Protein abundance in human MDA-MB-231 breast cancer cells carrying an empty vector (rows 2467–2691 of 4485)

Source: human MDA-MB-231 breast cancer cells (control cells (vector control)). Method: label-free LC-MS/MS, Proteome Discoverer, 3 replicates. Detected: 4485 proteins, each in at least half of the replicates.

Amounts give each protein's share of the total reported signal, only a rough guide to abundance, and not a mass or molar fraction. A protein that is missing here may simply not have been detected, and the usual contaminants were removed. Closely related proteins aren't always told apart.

| Rank | Symbol | Protein id | Protein | Abundance (ppm) |
| --- | --- | --- | --- | --- |
| 2467 | DHRS7B | Q6IAN0 | Dehydrogenase/reductase SDR family member 7B | 30 |
| 2468 | AKT1 | P31749 | RAC-alpha serine/threonine-protein kinase | 30 |
| 2469 | TNFAIP2 | Q03169 | Tumor necrosis factor alpha-induced protein 2 | 30 |
| 2470 | OXA1L | Q15070 | Mitochondrial inner membrane protein OXA1L | 30 |
| 2471 | DNPH1 | O43598 | 5-hydroxymethyl-dUMP N-hydrolase | 30 |
| 2472 | PDCD11 | Q14690 | Protein RRP5 homolog | 30 |
| 2473 | DCUN1D1 | Q96GG9 | DCN1-like protein 1 | 30 |
| 2474 | SNTB2 | Q13425 | Beta-2-syntrophin | 30 |
| 2475 | NSRP1 | Q9H0G5 | Nuclear speckle splicing regulatory protein 1 | 30 |
| 2476 | LARP4 | Q71RC2 | La-related protein 4 | 30 |
| 2477 | EXOC7 | Q9UPT5 | Exocyst complex component 7 | 30 |
| 2478 | HGH1 | Q9BTY7 | Protein HGH1 homolog | 30 |
| 2479 | TPP1 | O14773 | Tripeptidyl-peptidase 1 | 30 |
| 2480 | PLGRKT | Q9HBL7 | Plasminogen receptor (KT) | 29 |
| 2481 | VPS45 | Q9NRW7 | Vacuolar protein sorting-associated protein 45 | 29 |
| 2482 | ZC3H18 | Q86VM9 | Zinc finger CCCH domain-containing protein 18 | 29 |
| 2483 | GPHN | Q9NQX3 | Gephyrin | 29 |
| 2484 | IFIT5 | Q13325 | Interferon-induced protein with tetratricopeptide repeats 5 | 29 |
| 2485 | TMX2 | Q9Y320 | Thioredoxin-related transmembrane protein 2 | 29 |
| 2486 | ARID1A | O14497 | AT-rich interactive domain-containing protein 1A | 29 |
| 2487 | PAM16 | Q9Y3D7 | Mitochondrial import inner membrane translocase subunit TIM16 | 29 |
| 2488 | PPP1CB | P62140 | Serine/threonine-protein phosphatase PP1-beta catalytic subunit | 29 |
| 2489 | CTSB | P07858 | Cathepsin B | 29 |
| 2490 | MBP | P02686 | Myelin basic protein | 29 |
| 2491 | POLR2C | P19387 | DNA-directed RNA polymerase II subunit RPB3 | 29 |
| 2492 | RABL6 | Q3YEC7 | Rab-like protein 6 | 29 |
| 2493 | PHF6 | Q8IWS0 | PHD finger protein 6 | 29 |
| 2494 | RNF40 | O75150 | E3 ubiquitin-protein ligase BRE1B | 29 |
| 2495 | ANAPC7 | Q9UJX3 | Anaphase-promoting complex subunit 7 | 29 |
| 2496 | HELLS | Q9NRZ9 | Lymphoid-specific helicase | 29 |
| 2497 | MRPL53 | Q96EL3 | Large ribosomal subunit protein mL53 | 29 |
| 2498 | TRMT5 | Q32P41 | tRNA (guanine(37)-N(1))-methyltransferase | 29 |
| 2499 | C1QBP | Q07021 | Complement component 1 Q subcomponent-binding protein, mitochondrial | 29 |
| 2500 | MRPL2 | Q5T653 | Large ribosomal subunit protein uL2m | 29 |
| 2501 | GABPB1 | Q06547 | GA-binding protein subunit beta-1 | 29 |
| 2502 | MTX2 | O75431 | Metaxin-2 | 29 |
| 2503 | UBE2E2 | Q96LR5 | Ubiquitin-conjugating enzyme E2 E2 | 29 |
| 2504 | NDUFS5 | O43920 | NADH dehydrogenase [ubiquinone] iron-sulfur protein 5 | 29 |
| 2505 | PBRM1 | Q86U86 | Protein polybromo-1 | 29 |
| 2506 | L1CAM | P32004 | Neural cell adhesion molecule L1 | 29 |
| 2507 | HAGH | Q16775 | Hydroxyacylglutathione hydrolase, mitochondrial | 29 |
| 2508 | BTAF1 | O14981 | TATA-binding protein-associated factor 172 | 29 |
| 2509 | ZWINT | O95229 | Outer kinetochore KNL1 complex subunit ZWINT | 29 |
| 2510 | AAAS | Q9NRG9 | Aladin | 29 |
| 2511 | TP53RK | Q96S44 | EKC/KEOPS complex subunit TP53RK | 28 |
| 2512 | DNAJC13 | O75165 | DnaJ homolog subfamily C member 13 | 28 |
| 2513 | UQCC1 | Q9NVA1 | Ubiquinol-cytochrome c reductase complex assembly factor 1 | 28 |
| 2514 | GSTZ1 | O43708 | Maleylacetoacetate isomerase | 28 |
| 2515 | DDRGK1 | Q96HY6 | DDRGK domain-containing protein 1 | 28 |
| 2516 | GOLIM4 | O00461 | Golgi integral membrane protein 4 | 28 |
| 2517 | MSRA | Q9UJ68 | Mitochondrial peptide methionine sulfoxide reductase | 28 |
| 2518 | RBM7 | Q9Y580 | RNA-binding protein 7 | 28 |
| 2519 | LSM12 | Q3MHD2 | Protein LSM12 | 28 |
| 2520 | UCK2 | Q9BZX2 | Uridine-cytidine kinase 2 | 28 |
| 2521 | STAMBP | O95630 | STAM-binding protein | 28 |
| 2522 | STRN | O43815 | Striatin | 28 |
| 2523 | CCDC12 | Q8WUD4 | Coiled-coil domain-containing protein 12 | 28 |
| 2524 | DNAJC11 | Q9NVH1 | DnaJ homolog subfamily C member 11 | 28 |
| 2525 | MAIP1 | Q8WWC4 | m-AAA protease-interacting protein 1, mitochondrial | 28 |
| 2526 | SCARB2 | Q14108 | Lysosome membrane protein 2 | 28 |
| 2527 | WDR77 | Q9BQA1 | Methylosome protein WDR77 | 28 |
| 2528 | EIF3K | Q9UBQ5 | Eukaryotic translation initiation factor 3 subunit K | 28 |
| 2529 | IDH3G | P51553 | Isocitrate dehydrogenase [NAD] subunit gamma, mitochondrial | 28 |
| 2530 | FUT8 | Q9BYC5 | Alpha-(1,6)-fucosyltransferase | 28 |
| 2531 | MPZL1 | O95297 | Myelin protein zero-like protein 1 | 28 |
| 2532 | SLC35A4 | L0R6Q1 | SLC35A4 upstream open reading frame protein | 28 |
| 2533 | SCO1 | O75880 | Protein SCO1 homolog, mitochondrial | 28 |
| 2534 | GPX8 | Q8TED1 | Probable glutathione peroxidase 8 | 28 |
| 2535 | TACC3 | Q9Y6A5 | Transforming acidic coiled-coil-containing protein 3 | 28 |
| 2536 | RAF1 | P04049 | RAF proto-oncogene serine/threonine-protein kinase | 28 |
| 2537 | PCK2 | Q16822 | Phosphoenolpyruvate carboxykinase [GTP], mitochondrial | 27 |
| 2538 | PPP2R5E | Q16537 | Serine/threonine-protein phosphatase 2A 56 kDa regulatory subunit epsilon isoform | 27 |
| 2539 | SEL1L | Q9UBV2 | Protein sel-1 homolog 1 | 27 |
| 2540 | CNPY2 | Q9Y2B0 | Protein canopy homolog 2 | 27 |
| 2541 | CCNH | P51946 | Cyclin-H | 27 |
| 2542 | NECAP2 | Q9NVZ3 | Adaptin ear-binding coat-associated protein 2 | 27 |
| 2543 | NOP53 | Q9NZM5 | Ribosome biogenesis protein NOP53 | 27 |
| 2544 | MTCL1 | Q9Y4B5 | Microtubule cross-linking factor 1 | 27 |
| 2545 | COPZ1 | P61923 | Coatomer subunit zeta-1 | 27 |
| 2546 | COA3 | Q9Y2R0 | Cytochrome c oxidase assembly factor 3 homolog, mitochondrial | 27 |
| 2547 | CENPU | Q71F23 | Centromere protein U | 27 |
| 2548 | KIF23 | Q02241 | Kinesin-like protein KIF23 | 27 |
| 2549 | KYAT3 | Q6YP21 | Kynurenine--oxoglutarate transaminase 3 | 27 |
| 2550 | AIDA | Q96BJ3 | Axin interactor, dorsalization-associated protein | 27 |
| 2551 | POLR1G | O15446 | DNA-directed RNA polymerase I subunit RPA34 | 27 |
| 2552 | ALG5 | Q9Y673 | Dolichyl-phosphate beta-glucosyltransferase | 27 |
| 2553 | SMN1 | Q16637 | Survival motor neuron protein | 27 |
| 2554 | UAP1L1 | Q3KQV9 | UDP-N-acetylhexosamine pyrophosphorylase-like protein 1 | 27 |
| 2555 | NSA2 | O95478 | Ribosome biogenesis protein NSA2 homolog | 27 |
| 2556 | STXBP3 | O00186 | Syntaxin-binding protein 3 | 27 |
| 2557 | ATP6AP1 | Q15904 | V-type proton ATPase subunit S1 | 27 |
| 2558 | SLC44A2 | Q8IWA5 | Choline transporter-like protein 2 | 27 |
| 2559 | PRIM1 | P49642 | DNA primase small subunit | 27 |
| 2560 | DCAF13 | Q9NV06 | DDB1- and CUL4-associated factor 13 | 27 |
| 2561 | XRN1 | Q8IZH2 | 5'-3' exoribonuclease 1 | 27 |
| 2562 | IGF2BP3 | O00425 | Insulin-like growth factor 2 mRNA-binding protein 3 | 27 |
| 2563 | PTPRJ | Q12913 | Receptor-type tyrosine-protein phosphatase eta | 27 |
| 2564 | COPS8 | Q99627 | COP9 signalosome complex subunit 8 | 27 |
| 2565 | TM9SF1 | O15321 | Transmembrane 9 superfamily member 1 | 27 |
| 2566 | SPECC1L | Q69YQ0 | Cytospin-A | 27 |
| 2567 | GAR1 | Q9NY12 | H/ACA ribonucleoprotein complex subunit 1 | 27 |
| 2568 | PPP1R10 | Q96QC0 | Serine/threonine-protein phosphatase 1 regulatory subunit 10 | 27 |
| 2569 | TACO1 | Q9BSH4 | Translational activator of cytochrome c oxidase 1 | 27 |
| 2570 | GIT2 | Q14161 | ARF GTPase-activating protein GIT2 | 27 |
| 2571 | MVD | P53602 | Diphosphomevalonate decarboxylase | 27 |
| 2572 | KIAA1217 | Q5T5P2 | Sickle tail protein homolog | 27 |
| 2573 | RBBP5 | Q15291 | Retinoblastoma-binding protein 5 | 27 |
| 2574 | GOLGA7 | Q7Z5G4 | Golgin subfamily A member 7 | 26 |
| 2575 | INCENP | Q9NQS7 | Inner centromere protein | 26 |
| 2576 | SQSTM1 | Q13501 | Sequestosome-1 | 26 |
| 2577 | SPAG5 | Q96R06 | Sperm-associated antigen 5 | 26 |
| 2578 | MRPS15 | P82914 | Small ribosomal subunit protein uS15m | 26 |
| 2579 | LYPLA1 | O75608 | Acyl-protein thioesterase 1 | 26 |
| 2580 | EXOC5 | O00471 | Exocyst complex component 5 | 26 |
| 2581 | GRWD1 | Q9BQ67 | Glutamate-rich WD repeat-containing protein 1 | 26 |
| 2582 | SUMO3 | P55854 | Small ubiquitin-related modifier 3 | 26 |
| 2583 | REEP4 | Q9H6H4 | Receptor expression-enhancing protein 4 | 26 |
| 2584 | VPS4B | O75351 | Vacuolar protein sorting-associated protein 4B | 26 |
| 2585 | TMX3 | Q96JJ7 | Protein disulfide-isomerase TMX3 | 26 |
| 2586 | COPS7A | Q9UBW8 | COP9 signalosome complex subunit 7a | 26 |
| 2587 | DVL2 | O14641 | Segment polarity protein dishevelled homolog DVL-2 | 26 |
| 2588 | VPS25 | Q9BRG1 | Vacuolar protein-sorting-associated protein 25 | 26 |
| 2589 | MAPKAPK2 | P49137 | MAP kinase-activated protein kinase 2 | 26 |
| 2590 | MPHOSPH6 | Q99547 | M-phase phosphoprotein 6 | 26 |
| 2591 | CNOT3 | O75175 | CCR4-NOT transcription complex subunit 3 | 26 |
| 2592 | GPN1 | Q9HCN4 | GPN-loop GTPase 1 | 26 |
| 2593 | SRA1 | Q9HD15 | Steroid receptor RNA activator 1 | 26 |
| 2594 | AKAP9 | Q99996 | A-kinase anchor protein 9 | 26 |
| 2595 | UQCR10 | Q9UDW1 | Cytochrome b-c1 complex subunit 9 | 26 |
| 2596 | NPTN | Q9Y639 | Neuroplastin | 26 |
| 2597 | LNPK | Q9C0E8 | Endoplasmic reticulum junction formation protein lunapark | 26 |
| 2598 | KPNA4 | O00629 | Importin subunit alpha-3 | 26 |
| 2599 | PGLS | O95336 | 6-phosphogluconolactonase | 26 |
| 2600 | PACSIN3 | Q9UKS6 | Protein kinase C and casein kinase substrate in neurons protein 3 | 26 |
| 2601 | UTP25 | Q68CQ4 | U3 small nucleolar RNA-associated protein 25 homolog | 26 |
| 2602 | MRPS18A | Q9NVS2 | Large ribosomal subunit protein mL66 | 26 |
| 2603 | FNTA | P49354 | Protein farnesyltransferase/geranylgeranyltransferase type-1 subunit alpha | 26 |
| 2604 | EMC8 | O43402 | ER membrane protein complex subunit 8 | 26 |
| 2605 | RAB8B | Q92930 | Ras-related protein Rab-8B | 26 |
| 2606 | NDUFA7 | O95182 | NADH dehydrogenase [ubiquinone] 1 alpha subcomplex subunit 7 | 26 |
| 2607 | OXR1 | Q8N573 | Oxidation resistance protein 1 | 26 |
| 2608 | TOR1AIP2 | Q8NFQ8 | Torsin-1A-interacting protein 2 | 26 |
| 2609 | UFC1 | Q9Y3C8 | Ubiquitin-fold modifier-conjugating enzyme 1 | 26 |
| 2610 | MCAM | P43121 | Cell surface glycoprotein MUC18 | 26 |
| 2611 | AGPAT5 | Q9NUQ2 | 1-acyl-sn-glycerol-3-phosphate acyltransferase epsilon | 26 |
| 2612 | CCDC93 | Q567U6 | Coiled-coil domain-containing protein 93 | 26 |
| 2613 | UPP1 | Q16831 | Uridine phosphorylase 1 | 26 |
| 2614 | SCAF11 | Q99590 | Protein SCAF11 | 25 |
| 2615 | CAPZA2 | P47755 | F-actin-capping protein subunit alpha-2 | 25 |
| 2616 | BOD1L1 | Q8NFC6 | Biorientation of chromosomes in cell division protein 1-like 1 | 25 |
| 2617 | DCK | P27707 | Deoxycytidine kinase | 25 |
| 2618 | TMSB10 | P63313 | Thymosin beta-10 | 25 |
| 2619 | NCAPG2 | Q86XI2 | Condensin-2 complex subunit G2 | 25 |
| 2620 | KIAA1143 | Q96AT1 | Uncharacterized protein KIAA1143 | 25 |
| 2621 | LRSAM1 | Q6UWE0 | E3 ubiquitin-protein ligase LRSAM1 | 25 |
| 2622 | NKRF | O15226 | NF-kappa-B-repressing factor | 25 |
| 2623 | PTBP3 | O95758 | Polypyrimidine tract-binding protein 3 | 25 |
| 2624 | MRPS25 | P82663 | Small ribosomal subunit protein mS25 | 25 |
| 2625 | EMC7 | Q9NPA0 | Endoplasmic reticulum membrane protein complex subunit 7 | 25 |
| 2626 | GMPPA | Q96IJ6 | Mannose-1-phosphate guanylyltransferase regulatory subunit alpha | 25 |
| 2627 | UROD | P06132 | Uroporphyrinogen decarboxylase | 25 |
| 2628 | TRIP12 | Q14669 | E3 ubiquitin-protein ligase TRIP12 | 25 |
| 2629 | MPHOSPH10 | O00566 | U3 small nucleolar ribonucleoprotein protein MPP10 | 25 |
| 2630 | CPT1A | P50416 | Carnitine O-palmitoyltransferase 1, liver isoform | 25 |
| 2631 | NEK9 | Q8TD19 | Serine/threonine-protein kinase Nek9 | 25 |
| 2632 | EIF2B4 | Q9UI10 | Translation initiation factor eIF2B subunit delta | 25 |
| 2633 | TACC1 | O75410 | Transforming acidic coiled-coil-containing protein 1 | 25 |
| 2634 | MT-ATP6 | P00846 | ATP synthase F(0) complex subunit a | 25 |
| 2635 | ANAPC1 | Q9H1A4 | Anaphase-promoting complex subunit 1 | 25 |
| 2636 | GNL3L | Q9NVN8 | Guanine nucleotide-binding protein-like 3-like protein | 25 |
| 2637 | NAA35 | Q5VZE5 | N-alpha-acetyltransferase 35, NatC auxiliary subunit | 25 |
| 2638 | DNAJC21 | Q5F1R6 | DnaJ homolog subfamily C member 21 | 25 |
| 2639 | CHLSN | Q9BRJ6 | Protein cholesin | 25 |
| 2640 | FAM210A | Q96ND0 | Protein FAM210A | 25 |
| 2641 | SSNA1 | O43805 | Microtubule nucleation factor SSNA1 | 25 |
| 2642 | FMR1 | Q06787 | Fragile X messenger ribonucleoprotein 1 | 25 |
| 2643 | SKIC8 | Q9GZS3 | Superkiller complex protein 8 | 25 |
| 2644 | ABHD10 | Q9NUJ1 | Palmitoyl-protein thioesterase ABHD10, mitochondrial | 25 |
| 2645 | HBS1L | Q9Y450 | HBS1-like protein | 24 |
| 2646 | TOR1B | O14657 | Torsin-1B | 24 |
| 2647 | RBM27 | Q9P2N5 | RNA-binding protein 27 | 24 |
| 2648 | UBE2V2 | Q15819 | Ubiquitin-conjugating enzyme E2 variant 2 | 24 |
| 2649 | SREK1 | Q8WXA9 | Splicing regulatory glutamine/lysine-rich protein 1 | 24 |
| 2650 | RPS6KA4 | O75676 | Ribosomal protein S6 kinase alpha-4 | 24 |
| 2651 | PEX14 | O75381 | Peroxisomal membrane protein PEX14 | 24 |
| 2652 | DCTD | P32321 | Deoxycytidylate deaminase | 24 |
| 2653 | ARPIN | Q7Z6K5 | Arpin | 24 |
| 2654 | NEDD1 | Q8NHV4 | Protein NEDD1 | 24 |
| 2655 | MAP7D3 | Q8IWC1 | MAP7 domain-containing protein 3 | 24 |
| 2656 | ACAA2 | P42765 | 3-ketoacyl-CoA thiolase, mitochondrial | 24 |
| 2657 | BID | P55957 | BH3-interacting domain death agonist | 24 |
| 2658 | CCDC25 | Q86WR0 | Coiled-coil domain-containing protein 25 | 24 |
| 2659 | CDK7 | P50613 | Cyclin-dependent kinase 7 | 24 |
| 2660 | STX4 | Q12846 | Syntaxin-4 | 24 |
| 2661 | CDC123 | O75794 | Translation initiation factor eIF2 assembly protein | 24 |
| 2662 | ADISSP | Q9GZN8 | Adipose-secreted signaling protein | 24 |
| 2663 | KIF20B | Q96Q89 | Kinesin-like protein KIF20B | 24 |
| 2664 | RBBP6 | Q7Z6E9 | E3 ubiquitin-protein ligase RBBP6 | 24 |
| 2665 | GMPR2 | Q9P2T1 | GMP reductase 2 | 24 |
| 2666 | CEP43 | O95684 | Centrosomal protein 43 | 24 |
| 2667 | VPS36 | Q86VN1 | Vacuolar protein-sorting-associated protein 36 | 24 |
| 2668 | TOMM20 | Q15388 | Mitochondrial import receptor subunit TOM20 homolog | 24 |
| 2669 | BCAT2 | O15382 | Branched-chain-amino-acid aminotransferase, mitochondrial | 24 |
| 2670 | SLC4A1AP | Q9BWU0 | Kanadaptin | 24 |
| 2671 | FSTL1 | Q12841 | Follistatin-related protein 1 | 24 |
| 2672 | ARHGAP17 | Q68EM7 | Rho GTPase-activating protein 17 | 24 |
| 2673 | DHCR24 | Q15392 | Delta(24)-sterol reductase | 24 |
| 2674 | DCAF8 | Q5TAQ9 | DDB1- and CUL4-associated factor 8 | 24 |
| 2675 | EZH2 | Q15910 | Histone-lysine N-methyltransferase EZH2 | 24 |
| 2676 | TRMT61A | Q96FX7 | tRNA (adenine(58)-N(1))-methyltransferase catalytic subunit TRMT61A | 24 |
| 2677 | DUSP3 | P51452 | Dual specificity protein phosphatase 3 | 24 |
| 2678 | MFAP1 | P55081 | Microfibrillar-associated protein 1 | 24 |
| 2679 | GNAO1 | P09471 | Guanine nucleotide-binding protein G(o) subunit alpha | 24 |
| 2680 | ABR | Q12979 | Active breakpoint cluster region-related protein | 24 |
| 2681 | DCTN6 | O00399 | Dynactin subunit 6 | 24 |
| 2682 | APPL1 | Q9UKG1 | DCC-interacting protein 13-alpha | 24 |
| 2683 | QKI | Q96PU8 | KH domain-containing RNA-binding protein QKI | 24 |
| 2684 | MRPS30 | Q9NP92 | Large ribosomal subunit protein mL65 | 24 |
| 2685 | LCLAT1 | Q6UWP7 | Lysocardiolipin acyltransferase 1 | 23 |
| 2686 | PLBD2 | Q8NHP8 | Putative phospholipase B-like 2 | 23 |
| 2687 | KNSTRN | Q9Y448 | Small kinetochore-associated protein | 23 |
| 2688 | BCAS2 | O75934 | Pre-mRNA-splicing factor SPF27 | 23 |
| 2689 | LARS2 | Q15031 | Leucine--tRNA ligase, mitochondrial | 23 |
| 2690 | DR1 | Q01658 | Protein Dr1 | 23 |
| 2691 | MAPK3 | P27361 | Mitogen-activated protein kinase 3 | 23 |